# PF3D7_0522800 – Pre-mRNA-splicing factor BUD31, putative in Plasmodium falciparum

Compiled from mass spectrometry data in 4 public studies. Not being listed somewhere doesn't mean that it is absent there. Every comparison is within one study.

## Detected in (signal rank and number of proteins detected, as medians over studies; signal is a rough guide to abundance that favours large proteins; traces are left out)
- stage V gametocytes [#830 of 2300 (1 study)]
- cultured cells [#1200 of 3800 (2 studies, 1100 to 1200)]
- asexual blood stage (Plasmodium falciparum with Homo sapiens) [#1800 of 5900 (1 study)]
- gametocytes [#2000 of 4300 (1 study)]